**Phosphosite changes in human SH-SY5Y neuroblastoma cells after 15 minutes of insulin**

SH-SY5Y neuroblastoma cells were serum-starved for four hours and then exposed to 10 nM human insulin for 15 minutes or left unstimulated. Phosphopeptides were enriched from whole-cell digests and quantified without labels. Insulin acts mainly through the insulin receptor, which these cells express at low levels and probably largely as hybrids with the more abundant IGF-1 receptor; at 10 nM insulin can also engage the IGF-1 receptor weakly.

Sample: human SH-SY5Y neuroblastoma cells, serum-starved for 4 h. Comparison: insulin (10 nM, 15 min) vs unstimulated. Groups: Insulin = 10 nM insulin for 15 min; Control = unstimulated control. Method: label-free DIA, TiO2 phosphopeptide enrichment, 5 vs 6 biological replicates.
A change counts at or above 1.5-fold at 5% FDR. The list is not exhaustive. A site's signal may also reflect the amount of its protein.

Of 7839 phosphorylation sites tested, 84 were higher and 74 lower in “Insulin” than in “Control”.

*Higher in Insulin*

| symbol | residue | accession | protein | factor | consistent replicates |
| --- | --- | --- | --- | --- | --- |
| AFDN | S1799 | P55196 | Afadin | 91-fold | 5/5 |
| H1-5 | S2 | P16401 | Histone H1.5 | 41-fold | 4/4 |
| AKT1S1 | T246 | Q96B36 | Proline-rich AKT1 substrate 1 | 24-fold | 5/5 |
| LARP1 | T68 | Q6PKG0 | La-related protein 1 | 10-fold | 2/2 |
| VIRMA | S222 | Q69YN4 | Protein virilizer homolog | 9.5-fold | 5/5 |
| MAP2 | S821 | P11137 | Microtubule-associated protein 2 | 8.6-fold | 5/5 |
| APBA1 | Y238 | Q02410 | Amyloid-beta A4 precursor protein-binding family A member 1 | 8-fold | 4/4 |
| EFS | S301 | O43281 | Embryonal Fyn-associated substrate | 7.1-fold | 5/5 |
| EFS | S298 | O43281 | Embryonal Fyn-associated substrate | 6.7-fold | 5/5 |
| MEPCE | S152 | Q7L2J0 | 7SK snRNA methylphosphate capping enzyme | 6.7-fold | 5/5 |
| ZNF609 | S467 | O15014 | Zinc finger protein 609 | 6.4-fold | 5/5 |
| PRKAA2 | S377 | P54646 | 5'-AMP-activated protein kinase catalytic subunit alpha-2 | 6.1-fold | 5/5 |
| TBC1D4 | S588 | O60343 | TBC1 domain family member 4 | 5.4-fold | 5/5 |
| RPS6KA1 | S369 | Q15418 | Ribosomal protein S6 kinase alpha-1 | 5.3-fold | 5/5 |
| EIF4EBP2 | S65 and/or T70 | Q13542 | Eukaryotic translation initiation factor 4E-binding protein 2 | 5.2-fold | 5/5 |
| PDCD4 | S76 | Q53EL6 | Programmed cell death protein 4 | 5.1-fold | 5/5 |
| CDC42EP2 | S109 | O14613 | Cdc42 effector protein 2 | 4.7-fold | 5/5 |
| PLEC | Y4393 | Q15149 | Plectin | 4.5-fold | 2/2 |
| IRS2 | S577 | Q9Y4H2 | Insulin receptor substrate 2 | 4.3-fold | 5/5 |
| PDCD4 | S457 | Q53EL6 | Programmed cell death protein 4 | 4.2-fold | 5/5 |
| NDRG2 | S332 | Q9UN36 | Protein NDRG2 | 4-fold | 5/5 |
| NDRG1 | S330 | Q92597 | Protein NDRG1 | 3.8-fold | 5/5 |
| PLEC | S4386 | Q15149 | Plectin | 3.5-fold | 5/5 |
| MRTFB | S66 | Q9ULH7 | Myocardin-related transcription factor B | 3.5-fold | 5/5 |
| CCDC88A | S1417 | Q3V6T2 | Girdin | 3.4-fold | 5/5 |
| MAPK3 | T207 | P27361 | Mitogen-activated protein kinase 3 | 3.4-fold | 5/5 |
| MAPK3 | T202 | P27361 | Mitogen-activated protein kinase 3 | 3.4-fold | 5/5 |
| MAF1 | S75 | Q9H063 | Repressor of RNA polymerase III transcription MAF1 homolog | 3.2-fold | 5/5 |
| NELFA | T277 | Q9H3P2 | Negative elongation factor A | 3.1-fold | 5/5 |
| ARHGAP11A | S285 | Q6P4F7 | Rho GTPase-activating protein 11A | 3-fold | 5/5 |
| GAB2 | S543 | Q9UQC2 | GRB2-associated-binding protein 2 | 2.8-fold | 3/3 |
| RBM34 | S14 | P42696 | RNA-binding protein 34 | 2.8-fold | 5/5 |
| PANK2 | S189 | Q9BZ23 | Pantothenate kinase 2, mitochondrial | 2.8-fold | 5/5 |
| ARFGAP2 | S368 | Q8N6H7 | ADP-ribosylation factor GTPase-activating protein 2 | 2.6-fold | 5/5 |
| SMCR8 | S417 | Q8TEV9 | Guanine nucleotide exchange protein SMCR8 | 2.6-fold | 5/5 |
| GLCCI1 | S223 | Q86VQ1 | Glucocorticoid-induced transcript 1 protein | 2.5-fold | 5/5 |
| ZNF597 | S326 | Q96LX8 | Zinc finger protein 597 | 2.5-fold | 4/4 |
| SOS1 | S1134 | Q07889 | Son of sevenless homolog 1 | 2.4-fold | 5/5 |
| TPR | S2155 | P12270 | Nucleoprotein TPR | 2.4-fold | 5/5 |
| NUP98 | S656 | P52948 | Nuclear pore complex protein Nup98-Nup96 | 2.3-fold | 3/3 |
| ZNF800 | S336 | Q2TB10 | Zinc finger protein 800 | 2.3-fold | 5/5 |
| RIF1 | S1422 | Q5UIP0 | Telomere-associated protein RIF1 | 2.3-fold | 5/5 |
| MAP2K2 | S226 | P36507 | Dual specificity mitogen-activated protein kinase kinase 2 | 2.2-fold | 5/5 |
| SHC1 | S139 | P29353 | SHC-transforming protein 1 | 2.2-fold | 5/5 |
| CNNM4 | S664 | Q6P4Q7 | Metal transporter CNNM4 | 2.2-fold | 5/5 |
| MAPK1 | Y187 | P28482 | Mitogen-activated protein kinase 1 | 2.1-fold | 5/5 |
| NCOA1 | S698 | Q15788 | Nuclear receptor coactivator 1 | 2.1-fold | 4/4 |
| KMT2B | S821 | Q9UMN6 | Histone-lysine N-methyltransferase 2B | 2.1-fold | 5/5 |
| MYCBP2 | S3478 | O75592 | E3 ubiquitin-protein ligase MYCBP2 | 2.1-fold | 4/4 |
| LARP1 | S774 | Q6PKG0 | La-related protein 1 | 2.1-fold | 5/5 |
| LARP1 | S766 | Q6PKG0 | La-related protein 1 | 2.1-fold | 5/5 |
| PJA1 | S265 | Q8NG27 | E3 ubiquitin-protein ligase Praja-1 | 2.1-fold | 5/5 |
| EMSY | S209 | Q7Z589 | BRCA2-interacting transcriptional repressor EMSY | 2.1-fold | 5/5 |
| MDC1 | T1425 | Q14676 | Mediator of DNA damage checkpoint protein 1 | 2-fold | 4/4 |
| WNK1 | S167 | Q9H4A3 | Serine/threonine-protein kinase WNK1 | 2-fold | 5/5 |
| GRIPAP1 | S655 | Q4V328 | GRIP1-associated protein 1 | 1.9-fold | 5/5 |
| POM121 | Y401 | Q96HA1 | Nuclear envelope pore membrane protein POM 121 | 1.9-fold | 5/5 |
| MAP2K2 | S222 | P36507 | Dual specificity mitogen-activated protein kinase kinase 2 | 1.9-fold | 4/4 |
| CTTNBP2NL | S488 | Q9P2B4 | CTTNBP2 N-terminal-like protein | 1.9-fold | 5/5 |
| PLEC | S4382 | Q15149 | Plectin | 1.8-fold | 5/5 |
| AHNAK | S135 | Q09666 | Neuroblast differentiation-associated protein AHNAK | 1.8-fold | 5/5 |
| EPB41L1 | S510 | Q9H4G0 | Band 4.1-like protein 1 | 1.8-fold | 5/5 |
| MSANTD4 | S152 | Q8NCY6 | Myb/SANT-like DNA-binding domain-containing protein 4 | 1.8-fold | 5/5 |
| KIF21A | S853 | Q7Z4S6 | Kinesin-like protein KIF21A | 1.8-fold | 5/5 |
| CTNNB1 | S552 | P35222 | Catenin beta-1 | 1.8-fold | 5/5 |
| NEDD4L | S448 | Q96PU5 | E3 ubiquitin-protein ligase NEDD4-like | 1.8-fold | 4/4 |
| ADAM22 | S834 | Q9P0K1 | Disintegrin and metalloproteinase domain-containing protein 22 | 1.8-fold | 5/5 |
| PIKFYVE | S307 | Q9Y2I7 | 1-phosphatidylinositol 3-phosphate 5-kinase | 1.7-fold | 5/5 |
| GOLGA4 | S41 | Q13439 | Golgin subfamily A member 4 | 1.7-fold | 5/5 |
| KLHL22 | T605 | Q53GT1 | Kelch-like protein 22 | 1.7-fold | 5/5 |
| AHNAK | S5448 | Q09666 | Neuroblast differentiation-associated protein AHNAK | 1.6-fold | 5/5 |
| SUPT6H | S179 | Q7KZ85 | Transcription elongation factor SPT6 | 1.6-fold | 5/5 |
| WRNIP1 | S75 | Q96S55 | ATPase WRNIP1 | 1.6-fold | 5/5 |
| TTC28 | S2108 | Q96AY4 | Tetratricopeptide repeat protein 28 | 1.6-fold | 5/5 |
| YJU2B | S362 | P13994 | Probable splicing factor YJU2B | 1.6-fold | 5/5 |
| UBR5 | S2241 | O95071 | E3 ubiquitin-protein ligase UBR5 | 1.6-fold | 5/5 |
| SRRM2 | T983 | Q9UQ35 | Serine/arginine repetitive matrix protein 2 | 1.5-fold | 5/5 |
| KIF22 | S412 | Q14807 | Kinesin-like protein KIF22 | 1.5-fold | 5/5 |
| EIF4EBP2 | T46 | Q13542 | Eukaryotic translation initiation factor 4E-binding protein 2 | 1.5-fold | 5/5 |
| EIF4EBP2 | Y34 | Q13542 | Eukaryotic translation initiation factor 4E-binding protein 2 | 1.5-fold | 5/5 |
| MYBL2 | S241 | P10244 | Myb-related protein B | 1.5-fold | 5/5 |
| CARHSP1 | S52 | Q9Y2V2 | Calcium-regulated heat-stable protein 1 | 1.5-fold | 5/5 |
| SAE1 | S12 | Q9UBE0 | SUMO-activating enzyme subunit 1 | 1.5-fold | 5/5 |
| CLASP1 | S246 | Q7Z460 | CLIP-associating protein 1 | 1.5-fold | 5/5 |

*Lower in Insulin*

| symbol | site | accession | protein | factor | consistent replicates |
| --- | --- | --- | --- | --- | --- |
| SRRM1 | S560 and/or S562 | Q8IYB3 | Serine/arginine repetitive matrix protein 1 | 8.1-fold | 5/5 |
| AKT1S1 | S203 | Q96B36 | Proline-rich AKT1 substrate 1 | 3.8-fold | 5/5 |
| AKT1S1 | S202 | Q96B36 | Proline-rich AKT1 substrate 1 | 3.8-fold | 5/5 |
| CIC | S776 and/or S780 | Q96RK0 | Protein capicua homolog | 3.7-fold | 5/5 |
| CTBP2 | S424 | P56545 | C-terminal-binding protein 2 | 3.1-fold | 4/4 |
| ARFGEF1 | S1566 | Q9Y6D6 | Brefeldin A-inhibited guanine nucleotide-exchange protein 1 | 2.9-fold | 2/2 |
| BRD8 | S383 | Q9H0E9 | Bromodomain-containing protein 8 | 2.9-fold | 5/5 |
| PPP1R3F | S14 and/or S18 | Q6ZSY5 | Protein phosphatase 1 regulatory subunit 3F | 2.7-fold | 2/2 |
| ADD2 | S697 | P35612 | Beta-adducin | 2.7-fold | 5/5 |
| EXOC1 | S491 | Q9NV70 | Exocyst complex component 1 | 2.6-fold | 4/4 |
| AHCTF1 | T1210 | Q8WYP5 | Protein ELYS | 2.6-fold | 3/3 |
| WDR13 | S70 and/or S74 | Q9H1Z4 | WD repeat-containing protein 13 | 2.5-fold | 4/4 |
| FOXK2 | S424 and/or S428 | Q01167 | Forkhead box protein K2 | 2.5-fold | 5/5 |
| CXCR4 | S324 and/or S325 | P61073 | C-X-C chemokine receptor type 4 | 2.4-fold | 3/3 |
| ADD2 | S693 | P35612 | Beta-adducin | 2.4-fold | 5/5 |
| KANSL3 | S511 and/or S515 | Q9P2N6 | KAT8 regulatory NSL complex subunit 3 | 2.4-fold | 5/5 |
| PPHLN1 | T200 | Q8NEY8 | Periphilin-1 | 2.4-fold | 3/3 |
| ANK2 | S898 and/or S901 and/or S903 | Q01484 | Ankyrin-2 | 2.4-fold | 2/2 |
| PPHLN1 | S197 | Q8NEY8 | Periphilin-1 | 2.4-fold | 4/4 |
| ZFHX3 | S2226 and/or S2230 | Q15911 | Zinc finger homeobox protein 3 | 2.1-fold | 5/5 |
| AHNAK | S212 | Q09666 | Neuroblast differentiation-associated protein AHNAK | 2.1-fold | 5/5 |
| RELCH | S54 | Q9P260 | RAB11-binding protein RELCH | 2.1-fold | 5/5 |
| BAP1 | S520 and/or S521 | Q92560 | Ubiquitin carboxyl-terminal hydrolase BAP1 | 2.1-fold | 4/4 |
| KIF1A | S419 | Q12756 | Kinesin-like protein KIF1A | 2-fold | 3/3 |
| BAG3 | T285 and/or S289 | O95817 | BAG family molecular chaperone regulator 3 | 2-fold | 5/5 |
| UBAP2L | S605 | Q14157 | Ubiquitin-associated protein 2-like | 2-fold | 5/5 |
| ZNF280C | S76 and/or S80 | Q8ND82 | Zinc finger protein 280C | 2-fold | 5/5 |
| MINK1 | S754 | Q8N4C8 | Misshapen-like kinase 1 | 1.9-fold | 4/4 |
| ANKRD17 | S2044 | O75179 | Ankyrin repeat domain-containing protein 17 | 1.9-fold | 3/3 |
| TFE3 | S556 | P19532 | Transcription factor E3 | 1.9-fold | 4/4 |
| TFE3 | S560 | P19532 | Transcription factor E3 | 1.9-fold | 4/4 |
| CLASP2 | S360 and/or S364 | O75122 | CLIP-associating protein 2 | 1.8-fold | 5/5 |
| PRRC2B | S1139 | Q5JSZ5 | Protein PRRC2B | 1.8-fold | 5/5 |
| CTNND1 | S269 | O60716 | Catenin delta-1 | 1.8-fold | 5/5 |
| MLLT6 | S378 and/or S382 | P55198 | Protein AF-17 | 1.8-fold | 5/5 |
| SRRM2 | S1014 | Q9UQ35 | Serine/arginine repetitive matrix protein 2 | 1.8-fold | 4/4 |
| ZC3H4 | S904 | Q9UPT8 | Zinc finger CCCH domain-containing protein 4 | 1.8-fold | 4/4 |
| HTT | S432 | P42858 | Huntingtin | 1.8-fold | 5/5 |
| RC3H1 | S531 and/or S535 | Q5TC82 | Roquin-1 | 1.8-fold | 5/5 |
| DCHS1 | S3259 | Q96JQ0 | Protocadherin-16 | 1.7-fold | 4/4 |
| MICAL3 | S1152 and/or S1156 | Q7RTP6 | [F-actin]-monooxygenase MICAL3 | 1.7-fold | 4/4 |
| GON4L | S1895 and/or S1896 | Q3T8J9 | GON-4-like protein | 1.7-fold | 5/5 |
| LARP6 | S447 and/or S451 | Q9BRS8 | La-related protein 6 | 1.7-fold | 5/5 |
| RIMS2 | S1144 | Q9UQ26 | Regulating synaptic membrane exocytosis protein 2 | 1.7-fold | 3/3 |
| KANK2 | T14 and/or S19 | Q63ZY3 | KN motif and ankyrin repeat domain-containing protein 2 | 1.7-fold | 5/5 |
| GRAMD1A | S263 and/or S267 and/or S271 | Q96CP6 | Protein Aster-A | 1.7-fold | 2/2 |
| CAMSAP2 | S1319 | Q08AD1 | Calmodulin-regulated spectrin-associated protein 2 | 1.7-fold | 5/5 |
| EFS | S319 and/or S323 | O43281 | Embryonal Fyn-associated substrate | 1.7-fold | 5/5 |
| SMARCA5 | T113 and/or S116 | O60264 | SWI/SNF-related matrix-associated actin-dependent regulator of chromatin subfamily A member 5 | 1.7-fold | 5/5 |
| RPTOR | S859 | Q8N122 | Regulatory-associated protein of mTOR | 1.7-fold | 5/5 |
| MAP3K20 | S633 | Q9NYL2 | Mitogen-activated protein kinase kinase kinase 20 | 1.7-fold | 5/5 |
| PTPN12 | S689 and/or T693 | Q05209 | Tyrosine-protein phosphatase non-receptor type 12 | 1.6-fold | 5/5 |
| DNAJC6 | S566 | O75061 | Auxilin | 1.6-fold | 2/2 |
| TOR1AIP1 | S156 and/or S157 | Q5JTV8 | Torsin-1A-interacting protein 1 | 1.6-fold | 5/5 |
| CTNND1 | T916 and/or S920 | O60716 | Catenin delta-1 | 1.6-fold | 5/5 |
| BRSK2 | S382 and/or S393 | Q8IWQ3 | Serine/threonine-protein kinase BRSK2 | 1.6-fold | 5/5 |
| ARHGEF11 | T672 | O15085 | Rho guanine nucleotide exchange factor 11 | 1.6-fold | 5/5 |
| KIF26B | T1126 and/or S1132 | Q2KJY2 | Kinesin-like protein KIF26B | 1.6-fold | 5/5 |
| PALM | T141 and/or T145 | O75781 | Paralemmin-1 | 1.6-fold | 5/5 |
| BRSK1 | S399 and/or S413 | Q8TDC3 | Serine/threonine-protein kinase BRSK1 | 1.6-fold | 5/5 |
| GRAMD1A | T277 and/or S281 | Q96CP6 | Protein Aster-A | 1.6-fold | 5/5 |
| SLTM | S551 | Q9NWH9 | SAFB-like transcription modulator | 1.6-fold | 5/5 |
| CAP1 | S310 | Q01518 | Adenylyl cyclase-associated protein 1 | 1.6-fold | 5/5 |
| CRTC1 | S172 | Q6UUV9 | CREB-regulated transcription coactivator 1 | 1.6-fold | 5/5 |
| ARHGAP17 | S625 | Q68EM7 | Rho GTPase-activating protein 17 | 1.6-fold | 5/5 |
| FOXK1 | S468 and/or S472 | P85037 | Forkhead box protein K1 | 1.5-fold | 4/4 |
| ADGRA2 | S963 and/or S966 | Q96PE1 | Adhesion G protein-coupled receptor A2 | 1.5-fold | 5/5 |
| PHC1 | T918 and/or T922 | P78364 | Polyhomeotic-like protein 1 | 1.5-fold | 5/5 |
| MAST1 | S1252 and/or S1258 | Q9Y2H9 | Microtubule-associated serine/threonine-protein kinase 1 | 1.5-fold | 5/5 |
| BAP1 | S513 and/or T517 | Q92560 | Ubiquitin carboxyl-terminal hydrolase BAP1 | 1.5-fold | 5/5 |
| MAP2 | T1613 | P11137 | Microtubule-associated protein 2 | 1.5-fold | 5/5 |
| FOXK1 | T436 and/or S441 and/or S445 | P85037 | Forkhead box protein K1 | 1.5-fold | 5/5 |
| CENPC | S308 and/or S311 | Q03188 | Centromere protein C | 1.5-fold | 4/4 |
| PCDH1 | S973 and/or S984 | Q08174 | Protocadherin-1 | 1.5-fold | 4/4 |

The strongest increases include known Akt substrates such as PRAS40 (AKT1S1) Thr246, AS160 (TBC1D4) Ser588 and PDCD4 Ser457, together with the SGK-type sites on NDRG1 and NDRG2 and the ERK1 activation-loop sites. Decreases include the FOXK2 Ser424/428 site, consistent with the known insulin-driven dephosphorylation of this transcription factor. Histone H1.5 Ser2 and afadin Ser1799 rise far more than most other sites, which may partly reflect weak signal in unstimulated cells.